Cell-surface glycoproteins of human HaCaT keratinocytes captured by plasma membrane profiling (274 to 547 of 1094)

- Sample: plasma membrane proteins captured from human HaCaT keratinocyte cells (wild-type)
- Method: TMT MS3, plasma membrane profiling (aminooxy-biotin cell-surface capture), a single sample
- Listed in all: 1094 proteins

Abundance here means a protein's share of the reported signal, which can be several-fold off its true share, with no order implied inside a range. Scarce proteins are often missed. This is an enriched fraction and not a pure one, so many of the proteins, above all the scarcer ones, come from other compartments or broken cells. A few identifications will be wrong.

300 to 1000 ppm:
ACE (Angiotensin-converting enzyme); ACTB (Actin, cytoplasmic 1); ACVR1 (Activin receptor type-1); ACVR2A (Activin receptor type-2A); ADCY7 (Adenylate cyclase type 7); AOC1 (Diamine oxidase [copper-containing]); APOE (Apolipoprotein E); ATP2B1 (Plasma membrane calcium-transporting ATPase 1); ATP7A (Copper-transporting ATPase 1); AXL (Tyrosine-protein kinase receptor UFO); BMPR1A (Bone morphogenetic protein receptor type-1A); BTN2A1 (Butyrophilin subfamily 2 member A1); C4A (Complement C4-A); CABIN1 (Calcineurin-binding protein cabin-1); CAD (Multifunctional protein CAD); CADM1 (Cell adhesion molecule 1); CADM4 (Cell adhesion molecule 4); CCDC80 (Coiled-coil domain-containing protein 80); CCT7 (T-complex protein 1 subunit eta); CCT8 (T-complex protein 1 subunit theta); CD151 (CD151 antigen); CD320 (CD320 antigen); CD59 (CD59 glycoprotein); CD63 (CD63 antigen); CD82 (CD82 antigen); CELSR1 (Cadherin EGF LAG seven-pass G-type receptor 1).
CLCA2 (Calcium-activated chloride channel regulator 2); CLDND1 (Claudin domain-containing protein 1); CLTC (Clathrin heavy chain 1); CNNM1 (Metal transporter CNNM1); CNNM2 (Metal transporter CNNM2); CPD (Carboxypeptidase D); CR2 (Complement receptor type 2); CRIM1 (Cysteine-rich motor neuron 1 protein); CSPG4 (Chondroitin sulfate proteoglycan 4); CXCL16 (C-X-C motif chemokine 16); DCD (Dermcidin); DENND10 (DENN domain-containing protein 10); DSC2 (Desmocollin-2); EDIL3 (EGF-like repeat and discoidin I-like domain-containing protein 3); EEF1G (Elongation factor 1-gamma); ENPEP (Glutamyl aminopeptidase); ENPP1 (Ectonucleotide pyrophosphatase/phosphodiesterase family member 1); ENTPD3 (Ectonucleoside triphosphate diphosphohydrolase 3); EPHA2 (Ephrin type-A receptor 2); EPHA5 (Ephrin type-A receptor 5); EPRS1 (Bifunctional glutamate/proline--tRNA ligase); F2RL1 (Proteinase-activated receptor 2); FGFR1 (Fibroblast growth factor receptor 1); FLVCR1 (Choline/ethanolamine transporter FLVCR1); FZD2 (Frizzled-2); FZD5 (Frizzled-5).
GCN1 (Stalled ribosome sensor GCN1); GGT1 (Glutathione hydrolase 1 proenzyme); GOT2 (Aspartate aminotransferase, mitochondrial); GSTP1 (Glutathione S-transferase P); HCAR3 (Hydroxycarboxylic acid receptor 3); HLA-B (HLA class I histocompatibility antigen, B alpha chain); HLA-F (HLA class I histocompatibility antigen, alpha chain F); HSP90B1 (Endoplasmin); HSPA4 (Heat shock 70 kDa protein 4); HSPA9 (Stress-70 protein, mitochondrial); HSPD1 (60 kDa heat shock protein, mitochondrial); ICOSLG (ICOS ligand); IFNGR1 (Interferon gamma receptor 1); IPO9 (Importin-9); KIT (Mast/stem cell growth factor receptor Kit); KLRG2 (Killer cell lectin-like receptor subfamily G member 2); KPNB1 (Importin subunit beta-1); KRT17 (Keratin, type I cytoskeletal 17); LAMB3 (Laminin subunit beta-3); LDHA (L-lactate dehydrogenase A chain); LIPG (Endothelial lipase); LMAN2 (Vesicular integral-membrane protein VIP36); LMBRD2 (G-protein coupled receptor-associated protein LMBRD2); LRP6 (Low-density lipoprotein receptor-related protein 6); LRRC8A (Volume-regulated anion channel subunit LRRC8A); LTBR (Tumor necrosis factor receptor superfamily member 3).
M6PR (Cation-dependent mannose-6-phosphate receptor); MARCKS (Myristoylated alanine-rich C-kinase substrate); MELTF (Melanotransferrin); MERTK (Tyrosine-protein kinase Mer); MUC16 (Mucin-16); MXRA5 (Matrix-remodeling-associated protein 5); MYOF (Myoferlin); NCR3LG1 (Natural cytotoxicity triggering receptor 3 ligand 1); NGFR (Tumor necrosis factor receptor superfamily member 16); NID2 (Nidogen-2); NOTCH3 (Neurogenic locus notch homolog protein 3); NPEPPS (Puromycin-sensitive aminopeptidase); NPM1 (Nucleophosmin); NRCAM (Neuronal cell adhesion molecule); ORAI3 (Protein orai-3); PCCB (Propionyl-CoA carboxylase beta chain, mitochondrial); PCDHGA11 (Protocadherin gamma-A11); PCDHGB5 (Protocadherin gamma-B5); PFKP (ATP-dependent 6-phosphofructokinase, platelet type); PFN1 (Profilin-1); PIK3IP1 (Phosphoinositide-3-kinase-interacting protein 1); PKP1 (Plakophilin-1); PLAUR (Urokinase plasminogen activator surface receptor); PLXNA3 (Plexin-A3); PLXND1 (Plexin-D1); PPP2R1A (Serine/threonine-protein phosphatase 2A 65 kDa regulatory subunit A alpha isoform).
PRDX1 (Peroxiredoxin-1); PRKCSH (Glucosidase 2 subunit beta); PTGES (Prostaglandin E synthase); RBM39 (RNA-binding protein 39); RNF149 (E3 ubiquitin-protein ligase RNF149); ROR2 (Tyrosine-protein kinase transmembrane receptor ROR2); RPL4 (Large ribosomal subunit protein uL4); RPN1 (Dolichyl-diphosphooligosaccharide--protein glycosyltransferase subunit 1); RPS3 (Small ribosomal subunit protein uS3); S100A11 (Protein S100-A11); S100A2 (Protein S100-A2); SDK1 (Protein sidekick-1); SDK2 (Protein sidekick-2); SEZ6L2 (Seizure 6-like protein 2); SFN (14-3-3 protein sigma); SIGIRR (Single Ig IL-1-related receptor); SIRPA (Tyrosine-protein phosphatase non-receptor type substrate 1); SLC12A4 (Solute carrier family 12 member 4); SLC16A1 (Monocarboxylate transporter 1); SLC20A2 (Sodium-dependent phosphate transporter 2); SLC22A23 (Solute carrier family 22 member 23); SLC23A2 (Solute carrier family 23 member 2); SLC25A3 (Solute carrier family 25 member 3); SLC25A5 (ADP/ATP translocase 2); SLC26A2 (Sulfate transporter); SLC26A6 (Solute carrier family 26 member 6).
SLC2A1 (Solute carrier family 2, facilitated glucose transporter member 1); SLC31A1 (High affinity copper uptake protein 1); SLC38A1 (Sodium-coupled neutral amino acid symporter 1); SLC38A2 (Sodium-coupled neutral amino acid symporter 2); SLC39A6 (Zinc transporter ZIP6); SLC43A3 (Equilibrative nucleobase transporter 1); SLC44A1 (Choline transporter-like protein 1); SLC52A2 (Solute carrier family 52, riboflavin transporter, member 2); SLC5A3 (Sodium/myo-inositol cotransporter); SLC6A6 (Sodium- and chloride-dependent taurine transporter); SLC7A2 (Cationic amino acid transporter 2); SLC7A6 (Y+L amino acid transporter 2); SMAGP (Small cell adhesion glycoprotein); SPINT2 (Kunitz-type protease inhibitor 2); SRSF11 (Serine/arginine-rich splicing factor 11); STEAP3 (Metalloreductase STEAP3); STIP1 (Stress-induced-phosphoprotein 1); STT3A (Dolichyl-diphosphooligosaccharide--protein glycosyltransferase subunit STT3A); TARS1 (Threonine--tRNA ligase 1, cytoplasmic); TKT (Transketolase); TMEM123 (Porimin); TMEM132E (Transmembrane protein 132E); TMEM30A (Cell cycle control protein 50A); TUBA4A (Tubulin alpha-4A chain); TUBB (Tubulin beta chain); UBA1 (Ubiquitin-like modifier-activating enzyme 1).
UBR4 (E3 ubiquitin-protein ligase UBR4); VDAC2 (Non-selective voltage-gated ion channel VDAC2); VSIR (V-type immunoglobulin domain-containing suppressor of T-cell activation); XPO1 (Exportin-1); YWHAB (14-3-3 protein beta/alpha); YWHAZ (14-3-3 protein zeta/delta).

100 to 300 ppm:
ACSL3 (Fatty acid CoA ligase Acsl3); ADAMTSL4 (ADAMTS-like protein 4); ADCY6 (Adenylate cyclase type 6); ADGRE2 (Adhesion G protein-coupled receptor E2); ADRB2 (Beta-2 adrenergic receptor); AGRN (Agrin); ALDH1A3 (Retinaldehyde dehydrogenase 3); ALDOA (Fructose-bisphosphate aldolase A); ATP11C (Phospholipid-transporting ATPase IG); BDKRB2 (B2 bradykinin receptor); CCT3 (T-complex protein 1 subunit gamma); CCT4 (T-complex protein 1 subunit delta); CD99 (CD99 antigen); CD99L2 (CD99 antigen-like protein 2); CDC37 (Hsp90 co-chaperone Cdc37); CEACAM1 (Cell adhesion molecule CEACAM1); CTNND1 (Catenin delta-1); DAAM1 (Disheveled-associated activator of morphogenesis 1); DDX46 (Probable ATP-dependent RNA helicase DDX46).
DLK2 (Protein delta homolog 2); DSG1 (Desmoglein-1); EEF1B2 (Elongation factor 1-beta); EEF1D (Elongation factor 1-delta); EPB41L1 (Band 4.1-like protein 1); EPHA3 (Ephrin type-A receptor 3); EPHB6 (Ephrin type-B receptor 6); EZR (Ezrin); FAM234B (Protein FAM234B); FAT1 (Protocadherin Fat 1); FAT3 (Protocadherin Fat 3); FGFR3 (Fibroblast growth factor receptor 3); FLG2 (Filaggrin-2); FLT4 (Vascular endothelial growth factor receptor 3); FRAS1 (Extracellular matrix organizing protein FRAS1); FSCN1 (Fascin); GANAB (Neutral alpha-glucosidase AB); GLG1 (Golgi apparatus protein 1); GNL2 (Nucleolar GTP-binding protein 2).
H1-2 (Histone H1.2); HADHA (Trifunctional enzyme subunit alpha, mitochondrial); HGFAC (Hepatocyte growth factor activator serine protease); HLCS (Biotin--protein ligase); HNRNPK (Heterogeneous nuclear ribonucleoprotein K); HNRNPU (Heterogeneous nuclear ribonucleoprotein U); HSPB1 (Heat shock protein beta-1); HSPH1 (Heat shock protein 105 kDa); HUWE1 (E3 ubiquitin-protein ligase HUWE1); HYOU1 (Hypoxia up-regulated protein 1); ICAM5 (Intercellular adhesion molecule 5); IL15RA (Interleukin-15 receptor subunit alpha); IL27RA (Interleukin-27 receptor subunit alpha); IPO7 (Importin-7); ITGA7 (Integrin alpha-7); ITGA8 (Integrin alpha-8); ITGA9 (Integrin alpha-9); KRT13 (Keratin, type I cytoskeletal 13); KRT3 (Keratin, type II cytoskeletal 3).
LAMC1 (Laminin subunit gamma-1); LAMP2 (Lysosome-associated membrane glycoprotein 2); LRFN1 (Leucine-rich repeat and fibronectin type III domain-containing protein 1); LUC7L3 (Luc7-like protein 3); MFAP3L (Microfibrillar-associated protein 3-like); MFSD6 (Major facilitator superfamily domain-containing protein 6); MOXD1 (DBH-like monooxygenase protein 1); MPZL2 (Myelin protein zero-like protein 2); NAA15 (N-alpha-acetyltransferase 15, NatA auxiliary subunit); NCL (Nucleolin); OCLN (Occludin); ORAI1 (Calcium release-activated calcium channel protein 1); P2RY2 (P2Y purinoceptor 2); P4HB (Protein disulfide-isomerase); PARP1 (Poly [ADP-ribose] polymerase 1); PCBP2 (Poly(rC)-binding protein 2); PCDH19 (Protocadherin-19); PCDH9 (Protocadherin-9); PDIA3 (Protein disulfide-isomerase A3).
PGAP6 (Post-GPI attachment to proteins factor 6); PHGDH (D-3-phosphoglycerate dehydrogenase); PLA2G7 (Platelet-activating factor acetylhydrolase); RELL1 (RELT-like protein 1); RPL19 (Large ribosomal subunit protein eL19); RPL3 (Large ribosomal subunit protein uL3); RPLP2 (Large ribosomal subunit protein P2); RPS2 (Small ribosomal subunit protein uS5); RPS4X (Small ribosomal subunit protein eS4, X isoform); RPS5 (Small ribosomal subunit protein uS7); RPS9 (Small ribosomal subunit protein uS4); SEMA6A (Semaphorin-6A); SERINC5 (Serine incorporator 5); SERPINB5 (Serpin B5); SLC19A1 (Reduced folate transporter); SLC22A5 (Organic cation/carnitine transporter 2); SLC43A2 (Large neutral amino acids transporter small subunit 4); SLC4A4 (Electrogenic sodium bicarbonate cotransporter 1); SLC6A15 (Sodium-dependent neutral amino acid transporter B(0)AT2).
SLCO4A1 (Solute carrier organic anion transporter family member 4A1); SLITRK5 (SLIT and NTRK-like protein 5); SUSD5 (Sushi domain-containing protein 5); TCP1 (T-complex protein 1 subunit alpha); TMEM237 (Transmembrane protein 237); TMEM94 (Transmembrane protein 94); TNFRSF10B (Tumor necrosis factor receptor superfamily member 10B); TNPO1 (Transportin-1); TSPAN6 (Tetraspanin-6); TTYH2 (Protein tweety homolog 2); TUFM (Elongation factor Tu, mitochondrial); TXN (Thioredoxin); ULBP3 (UL16-binding protein 3); VASN (Vasorin); VLDLR (Very low-density lipoprotein receptor); VSIG10 (V-set and immunoglobulin domain-containing protein 10); XPO5 (Exportin-5).